Drosophila melanogaster Dmel\CG2147 – GEO04367p1 [Q9W3H5]

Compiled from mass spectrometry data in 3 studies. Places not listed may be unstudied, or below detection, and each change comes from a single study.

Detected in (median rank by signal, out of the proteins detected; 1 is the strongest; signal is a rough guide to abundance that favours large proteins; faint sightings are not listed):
testis — rank 2000 of 5700 (1 study)
S2R+ cells — rank 1800 of 4200 (1 study)
prepupa — rank 2600 of 6900 (1 study)